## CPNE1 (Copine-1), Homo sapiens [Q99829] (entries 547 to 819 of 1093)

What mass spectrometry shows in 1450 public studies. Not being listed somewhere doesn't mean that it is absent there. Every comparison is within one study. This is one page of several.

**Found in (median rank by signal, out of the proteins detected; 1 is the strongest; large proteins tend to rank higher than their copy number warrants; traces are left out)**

* oocytes [no. 820 of 1900 (1 study)]
* A549-hACE2 cells (Homo sapiens with Severe acute respiratory syndrome coronavirus 2) [no. 1500 of 6700 (1 study)]
* synovial membrane [no. 1600 of 7000 (1 study)]
* high-grade glioma [no. 1100 of 3500 (2 studies, 580 to 1600)]
* cartilage chondrocytes [no. 1000 of 3100 (1 study)]
* stem cell-derived islets [no. 1300 of 4700 (1 study)]
* GSC456 glioblastoma stem cells [no. 1600 of 7000 (1 study)]
* drain fluid [no. 720 of 1500 (1 study)]
* esophageal epithelium [no. 950 of 2500 (1 study)]
* EBC-1 cells [no. 1300 of 5000 (2 studies, 1200 to 1400)]
* low-grade serous ovarian carcinoma cell lines [no. 1400 of 5500 (1 study)]
* EOL-1 cells [no. 1500 of 5900 (1 study)]
* HAP1 cells [no. 1600 of 7100 (11 studies, middle half 1400 to 2300)]
* mesenchymal stem cells [no. 1300 of 4800 (4 studies, 680 to 1700)]
* dental pulp [no. 560 of 870 (1 study)]
* Ewing sarcoma cells [no. 1600 of 7300 (1 study)]
* HCA2 fibroblasts [no. 850 of 2000 (1 study)]
* hTERT-BJ-5ta fibroblasts [no. 920 of 2300 (1 study)]
* HCT116 cells [no. 1400 of 5300 (33 studies, middle half 1200 to 1800)]
* iPSC-derived neuronal cells [no. 1700 of 7600 (1 study)]
* pancreatic neuroendocrine neoplasm [no. 1600 of 7000 (1 study)]
* mature monocyte-derived dendritic cells (Homo sapiens with human herpesvirus 2) [no. 1200 of 3800 (1 study)]
* LS174T cells [no. 1300 of 4700 (2 studies, 1100 to 1600)]
* primary hepatocytes [no. 1400 of 5400 (2 studies, 1300 to 1600)]
* DAOY cells [no. 1500 of 5900 (2 studies, 1300 to 1700)]
* colon organoids [no. 1100 of 3300 (3 studies, 490 to 1300)]
* kidney [no. 1200 of 3900 (5 studies, 1100 to 1600)]
* hippocampal graft (Homo sapiens with Mus musculus) [no. 1700 of 7600 (1 study)]
* HaCaT cells (Homo sapiens with Human alphaherpesvirus 1) [no. 1500 of 5800 (1 study)]
* 293T cells (Homo sapiens with Severe acute respiratory syndrome coronavirus 2) [no. 1700 of 7600 (1 study)]
* SNU-C5 cells [no. 1700 of 8000 (1 study)]
* iPSC-derived retinal pigment epithelium [no. 1700 of 7600 (1 study)]
* CA1 region of hippocampus [no. 1400 of 5300 (1 study)]
* SK-BR-3 cells [no. 1500 of 5600 (3 studies, 980 to 1500)]
* heart left ventricle [no. 1500 of 5500 (3 studies, 1400 to 2100)]
* skeletal muscle myotubes [no. 1200 of 3400 (2 studies, 630 to 1700)]
* TIG-3 cells [no. 1600 of 6700 (1 study)]
* left atrial appendage [no. 920 of 2200 (1 study)]
* air-liquid interface bronchial epithelial cultures (Homo sapiens with Rhinovirus C) [no. 870 of 1900 (1 study)]
* HK-2 cells (Homo sapiens with Severe acute respiratory syndrome coronavirus 2) [no. 1300 of 4300 (1 study)]
* SK-N-SH cells (Homo sapiens with West Nile virus) [no. 1100 of 3200 (1 study)]
* skin-derived mast cells [no. 1300 of 4100 (1 study)]
* HFF-1 cells (Homo sapiens with Monkeypox virus) [no. 1100 of 3000 (1 study)]
* jejunal mucosa [no. 1600 of 6400 (1 study)]
* RH36 cells [no. 1300 of 4300 (1 study)]
* OMM2.3 cells [no. 1100 of 3300 (1 study)]
* pancreatic ductal adenocarcinoma cells [no. 760 of 1400 (1 study)]
* exocrine pancreas parenchyma [no. 990 of 2500 (1 study)]
* OKF6/TERT1 cells [no. 1300 of 4100 (1 study)]
* DLD-1 cells [no. 1300 of 4200 (8 studies, middle half 940 to 1300)]
* vertebra bone marrow [no. 1500 of 5400 (1 study)]
* AML blasts [no. 1500 of 5800 (2 studies, 540 to 2500)]
* UPMD2 cells [no. 1100 of 3200 (1 study)]
* iPSC-derived skeletal muscle cells [no. 680 of 1200 (1 study)]
* lung [no. 1100 of 3200 (8 studies, middle half 1100 to 1300)]
* perirhinal cortex [no. 1400 of 4900 (1 study)]
* monocytes [no. 1100 of 2900 (4 studies, 630 to 1400)]
* CaOV3 cells [no. 1400 of 5000 (1 study)]
* nasal epithelium ALI culture [no. 1300 of 4300 (1 study)]
* acute myeloid leukemia cells [no. 1300 of 4300 (1 study)]
* thoracic aorta [no. 1700 of 6800 (1 study)]
* H4 neuroglioma cells [no. 1200 of 3500 (1 study)]
* adipose tissue mast cells [no. 1100 of 3000 (1 study)]
* honeycomb cyst airway [no. 1200 of 3500 (1 study)]
* SK-N-SH cells (Homo sapiens with Japanese encephalitis virus) [no. 1200 of 3200 (1 study)]
* 293T cells [no. 1500 of 5400 (2 studies, 1300 to 1700)]
* A549-ACE2 cells (Homo sapiens with Severe acute respiratory syndrome-related coronavirus) [no. 1600 of 5700 (1 study)]
* exocrine pancreas [no. 1600 of 5800 (2 studies, 1400 to 1800)]
* epidermis [no. 990 of 2300 (3 studies, 750 to 1100)]
* 1BR3-hTERT cells [no. 1800 of 7400 (1 study)]
* pancreatic tumor stroma [no. 910 of 1900 (1 study)]
* pheochromocytoma cells [no. 1300 of 3600 (1 study)]
* monocyte-derived mature dendritic cells (Homo sapiens with Human alphaherpesvirus 2) [no. 1300 of 3900 (1 study)]
* VM-Cub-1 cells [no. 1000 of 2400 (1 study)]
* Mast97 cells [no. 2000 of 8700 (1 study)]
* HSMM-C3 cells [no. 1300 of 4100 (1 study)]
* nasal epithelium ALI culture (Homo sapiens with Severe acute respiratory syndrome coronavirus 2) [no. 1400 of 4300 (1 study)]
* uterine fluid [no. 1000 of 2400 (1 study)]
* CD4+ CAR-T cells [no. 1500 of 5100 (1 study)]
* dermal microvascular endothelial cells [no. 1700 of 6700 (2 studies, 270 to 3200)]
* bone marrow reticulocytes [no. 880 of 1700 (1 study)]
* NCI-H1568 cells [no. 1800 of 7200 (1 study)]
* SIG-M5 cells [no. 1600 of 5800 (1 study)]
* SK-N-SH cells [no. 1200 of 3300 (1 study)]
* colon goblet cells [no. 1800 of 6800 (1 study)]
* aortic valve [no. 1300 of 3800 (1 study)]
* iPSC-derived macrophages [no. 1400 of 4500 (4 studies, 1200 to 2600)]
* HEL cells [no. 1600 of 5500 (1 study)]
* thrombus [no. 900 of 1800 (2 studies, 460 to 1300)]
* ocular surface [no. 860 of 1600 (1 study)]
* iPSC-derived midbrain dopaminergic neurons [no. 1800 of 6800 (2 studies, 1100 to 2500)]
* A549 cells (Homo sapiens with Influenza A virus) [no. 1800 of 7100 (4 studies, 880 to 3900)]
* LM2 cells [no. 1900 of 7400 (1 study)]
* H9 embryonic stem cells [no. 1500 of 4600 (1 study)]
* NCI-H23 cells [no. 1600 of 5400 (2 studies, 1300 to 1900)]
* esophagus [no. 1300 of 3400 (5 studies, 730 to 2100)]
* testis [no. 1400 of 3900 (2 studies, 730 to 2000)]
* kidney tubules [no. 1600 of 5000 (1 study)]
* A-498 cells [no. 1600 of 5300 (2 studies, 1500 to 1700)]
* pancreatic ductal adenocarcinoma xenograft (Homo sapiens with Mus musculus) [no. 1200 of 2800 (1 study)]
* pancreatic tumor epithelium [no. 1200 of 3200 (1 study)]
* HFF cells infected with parasites (Toxoplasma gondii with Homo sapiens) [no. 1400 of 4000 (1 study)]
* monocyte-derived dendritic cells [no. 1000 of 2100 (1 study)]
* surgical drain fluid [no. 910 of 1700 (1 study)]
* pancreatic cancer cells [no. 1600 of 5100 (2 studies, 1500 to 1700)]
* BT40 cells [no. 1500 of 4600 (1 study)]
* olfactory mucosa [no. 1300 of 3300 (1 study)]
* A375 cells [no. 1700 of 5900 (14 studies, middle half 1200 to 2100)]
* differentiated SH-SY5Y cells [no. 810 of 1300 (1 study)]
* pancreas [no. 1300 of 3600 (6 studies, 1100 to 2900)]
* bronchial epithelial cells (Homo sapiens with Severe acute respiratory syndrome coronavirus 2) [no. 1600 of 5400 (1 study)]
* Mono-Mac-6 cells [no. 1700 of 6000 (1 study)]
* SUIT-2 cells [no. 1100 of 2300 (2 studies, 740 to 1400)]
* H460 cells [no. 1800 of 6500 (1 study)]
* liver [no. 1500 of 4700 (20 studies, middle half 1300 to 1900)]
* prostate tumor orthograft (Homo sapiens with Mus musculus) [no. 1200 of 3000 (1 study)]
* OV81.2 cells [no. 1900 of 7200 (1 study)]
* menstrual blood-derived mesenchymal stem cells [no. 810 of 1300 (1 study)]
* mural thrombus [no. 940 of 1700 (1 study)]
* appendix [no. 1000 of 2000 (1 study)]
* bladder cancer cell lines [no. 1600 of 4900 (1 study)]
* mesangial cells [no. 1900 of 6800 (1 study)]
* Panc 10.05 cells [no. 1700 of 5500 (1 study)]
* U2OS cells [no. 1700 of 5400 (17 studies, middle half 1400 to 2100)]
* ovarian clear cell carcinoma cells [no. 1800 of 6100 (1 study)]
* Capan-2 cells [no. 1100 of 2400 (3 studies, 710 to 1500)]
* lymph node [no. 1000 of 2000 (1 study)]
* OCI-Ly1 cells [no. 2100 of 7900 (1 study)]
* lung airway cells [no. 890 of 1500 (1 study)]
* bronchial epithelial cells (Homo sapiens with Severe acute respiratory syndrome-related coronavirus) [no. 1700 of 5400 (1 study)]
* intermediate monocytes [no. 1500 of 4100 (1 study)]
* tumor pericytes [no. 1800 of 5600 (1 study)]
* SUP-T1 cells [no. 1200 of 2700 (2 studies, 1100 to 1300)]
* HCT-15 cells [no. 1800 of 5900 (2 studies, 1500 to 2100)]
* glioblastoma tumor [no. 1300 of 3100 (1 study)]
* KYSE-270 cells [no. 2100 of 8300 (1 study)]
* meibomian gland carcinoma cells [no. 1400 of 3800 (1 study)]
* MM6 cells [no. 1800 of 5900 (1 study)]
* adrenal medulla [no. 1200 of 2400 (1 study)]
* K562 cells [no. 1900 of 6000 (22 studies, middle half 1300 to 2600)]
* epidermis of skin equivalent [no. 1400 of 3700 (1 study)]
* 22Rv1 cells [no. 1700 of 5100 (9 studies, middle half 1500 to 2000)]
* hCMEC/D3 cells [no. 1800 of 5500 (2 studies, 1700 to 1900)]
* blood platelets [no. 1200 of 2600 (4 studies, 650 to 1700)]
* BJ fibroblasts [no. 1200 of 2500 (1 study)]
* entorhinal cortex [no. 1700 of 4800 (1 study)]
* AC16 cells (Homo sapiens with Severe acute respiratory syndrome coronavirus 2) [no. 1600 of 4400 (1 study)]
* right atrium [no. 1800 of 5200 (2 studies, 1600 to 1900)]
* prostate [no. 1200 of 2500 (3 studies, 1200 to 1300)]
* WaGa cells (Homo sapiens with Merkel cell polyomavirus) [no. 1600 of 4200 (1 study)]
* hepatic progenitor cells [no. 1400 of 3400 (1 study)]
* amnion [no. 1100 of 2100 (1 study)]
* A2780 cells [no. 1900 of 6100 (4 studies, 1300 to 2600)]
* WM-266-4 cells [no. 1200 of 2500 (1 study)]
* H1975 cells [no. 1300 of 3000 (1 study)]
* D283 Med cells [no. 2400 of 9600 (1 study)]
* HK-2 cells [no. 1700 of 4600 (2 studies, 1000 to 2300)]
* SGBS preadipocytes [no. 1300 of 2600 (1 study)]
* ChiPS4 cells [no. 1500 of 3900 (1 study)]
* bronchial epithelial cells [no. 1500 of 3700 (3 studies, 1200 to 1600)]
* PL45 cells [no. 1200 of 2500 (1 study)]
* hepatocyte-like cells [no. 1400 of 3300 (1 study)]
* heart [no. 1600 of 4200 (3 studies, 810 to 2000)]
* placental villi (Homo sapiens with Zika virus) [no. 1400 of 3200 (1 study)]
* visceral adipose tissue [no. 1100 of 1900 (2 studies, 890 to 1300)]
* placenta [no. 1100 of 2100 (2 studies, 680 to 1600)]
* trophectoderm stem cells [no. 1400 of 3000 (1 study)]
* A549-ACE2 cells [no. 1900 of 5700 (3 studies, 1400 to 2000)]
* neural stem cell spheroids [no. 1300 of 2600 (1 study)]
* skull bone marrow [no. 1700 of 4300 (1 study)]
* cerebral cortex [no. 1900 of 5500 (5 studies, 1500 to 2400)]
* GP2d cells [no. 2000 of 6200 (1 study)]
* PANC-1 and stellate cell co-culture [no. 1200 of 2200 (1 study)]
* fibroblasts (Homo sapiens with Murine respirovirus) [no. 2200 of 7300 (1 study)]
* granulosa cells [no. 1600 of 4000 (4 studies, 1400 to 1900)]
* thyroid [no. 1100 of 1900 (3 studies, 980 to 1200)]
* circulating osteoprogenitor cells [no. 1400 of 2900 (1 study)]
* left atrium [no. 1800 of 5300 (1 study)]
* hematopoietic stem cells [no. 1500 of 3500 (1 study)]
* trophoblast stem cells [no. 1800 of 5200 (2 studies, 960 to 2700)]
* blastocyst [no. 1900 of 5800 (1 study)]
* A549 cells (Homo sapiens with Human adenovirus C serotype 5) [no. 1900 of 5600 (1 study)]
* 451Lu cells [no. 1600 of 4000 (1 study)]
* cultured breast cell line [no. 2100 of 6900 (1 study)]
* LNCaP-abl cells [no. 1100 of 1900 (1 study)]
* microglia [no. 2200 of 7200 (1 study)]
* MCF-7 cells [no. 1800 of 4800 (28 studies, middle half 1300 to 2000)]
* ileum [no. 1500 of 3500 (1 study)]
* HPAC cells [no. 1300 of 2400 (3 studies, 900 to 1300)]
* DKFZ-BT40 cells [no. 1900 of 5600 (1 study)]
* pancreatic islets [no. 1800 of 4700 (3 studies, 1100 to 1900)]
* SD-1 cells [no. 2000 of 5700 (1 study)]
* Patu-T cells [no. 1400 of 2800 (1 study)]
* hepatocytes [no. 1700 of 4300 (6 studies, 1500 to 3200)]
* HBLAK cells [no. 1300 of 2400 (1 study)]
* embryonic stem cells [no. 2200 of 7100 (6 studies, 1500 to 3500)]
* myospheres [no. 1300 of 2500 (1 study)]
* skeletal muscle fibers [no. 1300 of 2400 (3 studies, 1200 to 1700)]
* MCF7 and T47D cells [no. 2300 of 7400 (1 study)]
* diffuse intrinsic pontine glioma cells [no. 1300 of 2600 (1 study)]
* epithelium overlying fibroblastic foci [no. 1300 of 2500 (1 study)]
* cardiac organoids [no. 1700 of 3900 (1 study)]
* induced hepatocytes [no. 2000 of 5900 (1 study)]
* colon mucosa [no. 1600 of 3700 (4 studies, 1100 to 1900)]
* placental villi [no. 1500 of 3200 (1 study)]
* prefrontal cortex [no. 2500 of 8500 (1 study)]
* MDA-MB-436 cells [no. 1100 of 1600 (1 study)]
* anus [no. 1400 of 2600 (1 study)]
* SEM cells [no. 2400 of 8100 (1 study)]
* liver spheroids [no. 2100 of 5900 (1 study)]
* SW48 cells [no. 1600 of 3400 (1 study)]
* jejunal enterocytes [no. 2100 of 6200 (1 study)]
* PC-3 and PC-3M cells [no. 1400 of 2600 (1 study)]
* intestinal organoid monolayers (Homo sapiens with microbial community) [no. 2200 of 6300 (1 study)]
* TT cells [no. 2500 of 8100 (1 study)]
* endometrium [no. 1700 of 4000 (1 study)]
* adipose-derived stem cells [no. 1500 of 3100 (1 study)]
* pleura [no. 2100 of 5500 (1 study)]
* hippocampus [no. 1800 of 4200 (3 studies, 1600 to 2100)]
* A549-ACE2 cells (Homo sapiens with Severe acute respiratory syndrome coronavirus 2) [no. 2100 of 5700 (3 studies, 1600 to 2200)]
* subcutaneous adipose tissue [no. 1500 of 3100 (4 studies, 830 to 2100)]
* Expi293F cells [no. 1600 of 3400 (1 study)]
* sperm [no. 2000 of 5000 (4 studies, 1900 to 2700)]
* brainstem [no. 1800 of 4000 (1 study)]
* JJN-3 cells [no. 2600 of 8400 (1 study)]
* NLF cells [no. 1700 of 3600 (1 study)]
* temporal lobe [no. 1700 of 3800 (1 study)]
* left ventricle myocardium [no. 1500 of 2700 (2 studies, 1300 to 1700)]
* occipital cortex [no. 1700 of 3800 (1 study)]
* OE33 cells [no. 1900 of 4600 (2 studies, 1900 to 2000)]
* NCI-H929 cells [no. 2600 of 8500 (1 study)]
* stem cell-derived cerebral organoids [no. 2100 of 5600 (1 study)]
* dermal lymphatic endothelial cells [no. 2000 of 4600 (1 study)]
* OV231 cells [no. 2400 of 7200 (1 study)]
* MKL-1 cells (Homo sapiens with Merkel cell polyomavirus) [no. 1800 of 3900 (1 study)]
* HD-MB03 cells [no. 1900 of 4300 (2 studies, 1700 to 2100)]
* seminal vesicle [no. 1200 of 1800 (1 study)]
* H1944 cells [no. 1500 of 2700 (1 study)]
* olfactory bulb [no. 1600 of 3000 (2 studies, 1400 to 1800)]
* right atrial appendage [no. 1800 of 3900 (1 study)]
* right ventricle myocardium [no. 1500 of 2600 (1 study)]
* white matter [no. 2100 of 5200 (2 studies, 2000 to 2300)]
* pericytes [no. 2400 of 6500 (1 study)]
* RD cells (Homo sapiens with Enterovirus A71) [no. 1500 of 2600 (1 study)]
* dentate gyrus [no. 2100 of 4900 (1 study)]
* kidney tubulointerstitium [no. 2500 of 6800 (1 study)]
* dental plaque (microbial community with Homo sapiens) [no. 1500 of 2500 (1 study)]
* KBM-7 cells [no. 2600 of 7500 (1 study)]
* Purkinje cells [no. 1700 of 3400 (1 study)]
* Huh7 xenograft tumor (Homo sapiens with Mus musculus) [no. 2000 of 4400 (1 study)]
* breast cell lines [no. 1500 of 2300 (1 study)]
* skeletal muscle [no. 1600 of 3000 (9 studies, middle half 1400 to 1900)]
* TEX cells [no. 2500 of 6800 (1 study)]
* left ventricle [no. 2200 of 5000 (5 studies, 1400 to 2700)]
* pancreatic stroma [no. 1400 of 2000 (1 study)]
* MDA-MB-415 cells [no. 1900 of 4000 (1 study)]
* cerebellum [no. 1900 of 3700 (5 studies, 1800 to 2400)]
* A1847 cells [no. 2000 of 4400 (1 study)]
* astrocytes (Homo sapiens with Severe acute respiratory syndrome coronavirus 2) [no. 2300 of 5600 (1 study)]
* Merkel cell carcinoma xenograft tumor (Homo sapiens with Mus musculus) [no. 3200 of 11000 (1 study)]
* interventricular septum [no. 2300 of 5400 (1 study)]
* A375R cells [no. 2300 of 5600 (1 study)]
* pericytes (Homo sapiens with Human immunodeficiency virus 1 with Severe acute respiratory syndrome coronavirus 2) [no. 2500 of 6500 (1 study)]
* A549 cells (Homo sapiens with Severe acute respiratory syndrome coronavirus 2) [no. 2000 of 4100 (4 studies, 1200 to 2400)]
* cancer cell lines [no. 2600 of 6900 (2 studies, 1100 to 4200)]
* pericytes (Homo sapiens with Severe acute respiratory syndrome coronavirus 2) [no. 2600 of 6500 (1 study)]
* frontal cortex [no. 2000 of 3900 (4 studies, 1600 to 2300)]
* CHME3 cells [no. 1900 of 3800 (1 study)]
* BeWo b30 cells [no. 2000 of 4000 (1 study)]
* astrocytes (Homo sapiens with Human immunodeficiency virus 1 with Severe acute respiratory syndrome coronavirus 2) [no. 2400 of 5600 (1 study)]
* small airway [no. 1700 of 2600 (1 study)]
* ascending colon [no. 1600 of 2300 (1 study)]
* sensorimotor cortex [no. 1900 of 3200 (1 study)]